== CD630_07340 (RNA-binding protein), Clostridioides difficile [Q189T0] ==

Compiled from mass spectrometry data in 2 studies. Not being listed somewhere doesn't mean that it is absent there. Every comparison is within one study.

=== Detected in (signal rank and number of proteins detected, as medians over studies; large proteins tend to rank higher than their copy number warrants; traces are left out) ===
- cultured cells (Clostridioides difficile with Agathobacter rectalis)	rank 120 of 1700 (1 study)
- cultured cells	rank 140 of 1700 (2 studies, 65 to 210)

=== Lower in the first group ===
- co-culture with Agathobacter rectalis vs mono-culture, in Clostridioides difficile 630 grown anaerobically in mGAM medium: 1.7× (n=4)